## LPC 24:0

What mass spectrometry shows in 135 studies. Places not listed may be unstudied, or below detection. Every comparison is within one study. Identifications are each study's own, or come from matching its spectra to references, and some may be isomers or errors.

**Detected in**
  blood plasma (Homo sapiens) [27 studies]
  blood plasma (Mus musculus) [15 studies]
  liver (Mus musculus) [9 studies]
  blood serum (Mus musculus) [8 studies]
  blood serum (Homo sapiens) [7 studies]
  feces (Mus musculus) [4 studies]
  blood plasma (Rattus norvegicus) [4 studies]
  feces (Homo sapiens) [3 studies]
  brain (Mus musculus) [3 studies]
  sciatic nerve (Mus musculus) [3 studies]
  cecal contents (Mus musculus) [3 studies]
  cerebral cortex (Mus musculus) [3 studies]
  blood serum (Rattus norvegicus) [3 studies]
  blood (Homo sapiens) [2 studies]
  ear skin (Mus musculus) [2 studies]
  kidney (Mus musculus) [2 studies]
  skeletal muscle (Mus musculus) [2 studies]
  heart (Mus musculus) [2 studies]
  basal ganglia (Mus musculus) [2 studies]
  cerebellum (Mus musculus) [2 studies]
  hippocampus (Mus musculus) [2 studies]
  hypothalamus (Mus musculus) [2 studies]
  medulla (Mus musculus) [2 studies]
  midbrain (Mus musculus) [2 studies]
  olfactory bulb (Mus musculus) [2 studies]
  pons (Mus musculus) [2 studies]
  thalamus (Mus musculus) [2 studies]
  lung (Mus musculus) [2 studies]
  right ventricle (Rattus norvegicus) [2 studies]
  eggs (Aedes albopictus) [1 study]
  blood serum (Bos taurus) [1 study]
  blood plasma (Canis lupus familiaris) [1 study]
  MDCK cells (Canis lupus familiaris) [1 study]
  whole body (Haemonchus contortus) [1 study]
  urine (Homo sapiens) [1 study]
  Huh-7 Lok cells (Homo sapiens) [1 study]
  GSC 8-11 cells (Homo sapiens) [1 study]
  pancreatic cyst fluid (Homo sapiens) [1 study]
  subcutaneous adipose tissue (Homo sapiens) [1 study]
  visceral adipose tissue (Homo sapiens) [1 study]
  esophagus (Homo sapiens) [1 study]
  prostate (Homo sapiens) [1 study]
  22Rv1 cells (Homo sapiens) [1 study]
  induced pluripotent stem cells (Homo sapiens) [1 study]
  pluripotent stem cells (Homo sapiens) [1 study]
  definitive endoderm (Homo sapiens) [1 study]
  anterior foregut endoderm (Homo sapiens) [1 study]
  lung progenitor cells (Homo sapiens) [1 study]
  hepatocytes (Homo sapiens) [1 study]
  umbilical cord blood plasma (Homo sapiens) [1 study]
  cord blood plasma (Homo sapiens) [1 study]
  stool (Homo sapiens) [1 study]
  superior frontal white matter (Homo sapiens) [1 study]
  superior parietal white matter (Homo sapiens) [1 study]
  thyroid (Homo sapiens) [1 study]
  fallopian tube epithelial cells (Homo sapiens) [1 study]
  ovarian cancer cells (Homo sapiens) [1 study]
  HCT116 spheroids (Homo sapiens) [1 study]
  HT-29 spheroids (Homo sapiens) [1 study]
  MCF-7 cells (Homo sapiens) [1 study]
  MIA PaCa-2 cells (Homo sapiens) [1 study]
  iPSC-derived microglia (Homo sapiens) [1 study]
  peritoneal fluid (Homo sapiens) [1 study]
  HEK293 cells (Homo sapiens) [1 study]
  RCC4 cells (Homo sapiens) [1 study]
  HT-1080 cells (Homo sapiens) [1 study]
  adrenal gland (Mus musculus) [1 study]
  brown adipose tissue (Mus musculus) [1 study]
  small intestine (Mus musculus) [1 study]
  bone marrow (Mus musculus) [1 study]
  dorsal root ganglion (Mus musculus) [1 study]
  macrophages (Mus musculus) [1 study]
  cecal contents (Mus musculus with Clostridioides difficile) [1 study]
  small intestine contents (Mus musculus) [1 study]
  blood plasma (Mus musculus with Plasmodium chabaudi) [1 study]
  cecum (Mus musculus with Escherichia coli) [1 study]
  cecum (Mus musculus) [1 study]
  lung airways (Mus musculus) [1 study]
  cultured kidney cells (Mus musculus) [1 study]
  lung (Mus musculus with Mycobacterium tuberculosis) [1 study]
  adipose tissue (Mus musculus) [1 study]
  colon mucosa (Mus musculus) [1 study]
  inguinal adipose tissue (Mus musculus) [1 study]
  perigonadal adipose tissue (Mus musculus) [1 study]
  stomach contents (Mus musculus) [1 study]
  proximal small intestine contents (Mus musculus) [1 study]
  mid small intestine contents (Mus musculus) [1 study]
  distal small intestine contents (Mus musculus) [1 study]
  colon contents (Mus musculus) [1 study]
  heart ventricle (Mus musculus) [1 study]
  CD4+ T cells (Mus musculus) [1 study]
  portal vein plasma (Mus musculus) [1 study]
  bone marrow-derived macrophages (Mus musculus) [1 study]
  cortex (Mus musculus) [1 study]
  spleen (Myotis lucifugus) [1 study]
  spleen (Myotis lucifugus with Pseudogymnoascus destructans) [1 study]
  white adipose tissue (Myotis lucifugus) [1 study]
  blood serum (Oncorhynchus mykiss) [1 study]
  supraspinatus muscle (Rattus norvegicus) [1 study]
  distal colon (Rattus norvegicus) [1 study]
  hippocampus (Rattus norvegicus) [1 study]
  cortex (Rattus norvegicus) [1 study]
  hypothalamus (Rattus norvegicus) [1 study]
  gastrocnemius muscle (Rattus norvegicus) [1 study]
  skeletal muscle (vastus lateralis) (Rattus norvegicus) [1 study]
  heart (Rattus norvegicus) [1 study]
  kidney (Rattus norvegicus) [1 study]
  adrenal gland (Rattus norvegicus) [1 study]
  colon (Rattus norvegicus) [1 study]
  spleen (Rattus norvegicus) [1 study]
  ovary (Rattus norvegicus) [1 study]
  lung (Rattus norvegicus) [1 study]
  small intestine (Rattus norvegicus) [1 study]
  liver (Rattus norvegicus) [1 study]
  white adipose tissue (Rattus norvegicus) [1 study]
  vena cava (Rattus norvegicus) [1 study]
  cultured cells (Trypanosoma brucei brucei) [1 study]
  feces (microbial community with Homo sapiens) [1 study]

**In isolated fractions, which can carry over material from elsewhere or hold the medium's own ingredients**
  endometrial mesenchymal stem cells, culture medium (Homo sapiens) [1 study]
  heart, mitochondria (Mus musculus) [1 study]
  skeletal muscle, mitochondria (Mus musculus) [1 study]
  kidney cortex, mitochondria (Rattus norvegicus) [1 study]

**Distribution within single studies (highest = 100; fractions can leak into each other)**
  Mus musculus: medulla 100, pons 82, cerebellum 52, thalamus 36, down to hippocampus 6

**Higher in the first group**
  adipose tissue of wild-caught male Mozambique tilapia from Loskop Dam; pansteatitis vs healthy, in males: 2.4x (n=9)
  adrenal gland of young adult female F344 rats; 8 weeks of endurance training vs sedentary control, females: 1.5x (n=5)
  blood plasma of healthy adult volunteers; vegan diet vs omnivore diet, day 5: 1.7x (n=9)
  plasma of mice bearing WM3000 human melanoma xenografts; LCT-MCT ketogenic diet vs control diet: 1.5x (n=12)
  plasma of mice bearing WM3311 human melanoma xenografts; long-chain triglyceride ketogenic diet vs control diet: 2x (n=10)
  plasma of mice bearing WM3311 human melanoma xenografts; LCT-MCT ketogenic diet vs control diet: 1.6x (n=10)
  plasma of mice bearing WM47 human melanoma xenografts; long-chain triglyceride ketogenic diet vs control diet: 1.6x (n=7)
  plasma of mice bearing WM47 human melanoma xenografts; LCT-MCT ketogenic diet vs control diet: 1.6x (n=7)
  serum of adult male C57BL/6 mice; high-fat diet vs chow diet, both with plain water: 1.9x (n=11)
  cecal content of cefoperazone-treated adult C57BL/6 mice; 30 h after C. difficile challenge vs before challenge: 2.3x (n=7)
  mouse Ift88-null kidney cells; Ift88 knockout vs Ift88 rescue: 1.8x (n=6)
  feces of female C57BL/6J mice bearing subcutaneous tumors; high-cellulose purified diet vs low-fiber purified diet, both with anti-PD-1: 2.4x (n=6)
  left ventricle heart tissue of mice; infarct region 3 h after ischemia/reperfusion vs sham control: 1.9x (n=6)
  left ventricle heart tissue of mice; infarct region 24 h after ischemia/reperfusion vs sham control: 2.2x (n=6)
  left ventricle heart tissue of mice; infarct region 3 days after ischemia/reperfusion vs sham control: 1.9x (n=6)
  left ventricle heart tissue of mice; infarct region 7 days after ischemia/reperfusion vs sham control: 1.8x (n=6)
  left ventricle heart tissue of mice; border region 3 days after ischemia/reperfusion vs sham control: 1.6x (n=6)

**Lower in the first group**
  blood plasma of mice; db/db diabetic vs db/m control: 1.9x (n=5)
  blood plasma of fasted adult Beagle dogs in the tetracosactide study; tetracosactide (25 weeks) vs before treatment: 1.7x (n=6)
  blood plasma of 26-week-old female mice; alkylglycerol diet vs standard chow, in dilated cardiomyopathy: 1.8x (n=7)
  blood plasma of 26-week-old female mice; alkylglycerol diet vs standard chow, in non-transgenic mice: 2.5x (n=11)
  blood plasma of 26-week-old male mice; alkylglycerol diet vs standard chow, in dilated cardiomyopathy: 1.5x (n=8)
  blood plasma of adult male FVB/NJ mice; streptozotocin-induced diabetes (16 weeks) vs non-diabetic vehicle: 2.3x (n=6)
  serum of adult male C57BL/6 mice; deoxycholic acid in drinking water vs plain water, both on high-fat diet: 1.7x (n=11)
  in vitro differentiated CD4+ T cells from wild-type C57BL/6 mice; Th17 conditions vs no added cytokines, wild type: 2.2x (n=3)
  cecal contents of male 129S1 mice fed a high-fat diet vs cecal contents of male C57BL/6J mice fed a high-fat diet; 129S1 vs C57BL/6J: 2.4x (n=6)
  luminal contents of the colon of C57BL/6 mice; amoxicillin vs vehicle: 1.7x (n=5)
  cultured bloodstream-form Trypanosoma brucei brucei strain 427 cells; MMV688279 (0.5 µM, 5 h) vs DMSO: 2.2x (n=4)
  cultured bloodstream-form Trypanosoma brucei brucei strain 427 cells; MMV688776 (0.5 µM, 5 h) vs DMSO: 2.5x (n=3)
  cultured bloodstream-form Trypanosoma brucei brucei strain 427 cells; MMV688796 (0.5 µM, 5 h) vs DMSO: 2.5x (n=3)
  cultured bloodstream-form Trypanosoma brucei brucei strain 427 cells; MMV688797 (0.5 µM, 5 h) vs DMSO: 2.4x (n=4)
  cultured bloodstream-form Trypanosoma brucei brucei strain 427 cells; MMV688958 (0.5 µM, 5 h) vs DMSO: 2.1x (n=4)
  feces of adult male C57BL/6 mice; Altered Schaedler flora colonization vs germ-free: 2.2x (n=6)
  liver of Ldlr-/- mice; trans-fatty-acid vs cis-fatty-acid high-fat diet: 2x (n=10)

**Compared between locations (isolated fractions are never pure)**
  brain regions of 92-week-old wild-type C57BL/6N mice; cerebellum vs cerebral cortex: 5.7x higher (n=16)
  left ventricle heart tissue of mice; infarct vs remote region 3 days after ischemia/reperfusion: 1.9x higher (n=6)